Sfi1 (Protein SFI1 homolog), Mus musculus

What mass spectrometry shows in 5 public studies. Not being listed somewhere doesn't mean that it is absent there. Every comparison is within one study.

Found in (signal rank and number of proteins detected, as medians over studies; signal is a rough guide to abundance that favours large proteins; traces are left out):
• cortical GFP-negative cells  #3200 of 4700 (1 study)
• striatum  #4200 of 7800 (1 study)
• mast cells  #4500 of 6600 (1 study)

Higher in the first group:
• allograft tumors of mouse melanoma cells grown in C57BL/6 mice | Ndufs4 knockout vs non-targeting control | 1.4x (n=4)

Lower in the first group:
• splenic CD23+ B cells from mice, purified and stimulated in vitro | TLR9 ligand added vs none, in wild-type B cells stimulated with anti-IgM and anti-CD40 | 1.5x (n=4)
• splenic CD23+ B cells from mice, purified and stimulated in vitro | TLR9 ligand added vs none, in Rock1 knockout B cells stimulated with anti-IgM and anti-CD40 | 1.8x (n=4)
• cultured primary mouse mast cells | IL-4 vs untreated | 2.2x (n=4)
• cultured primary mouse mast cells | IgE and IL-4 vs untreated | 2x (n=4)
• cultured primary mouse mast cells | IgE and IL-33 vs untreated | 4.3x (n=4)
• cultured primary mouse mast cells | IL-4 and IL-33 vs untreated | quantified only in untreated (n=4)
• cultured primary mouse mast cells | IgE, IL-4 and IL-33 vs untreated | quantified only in untreated (n=4)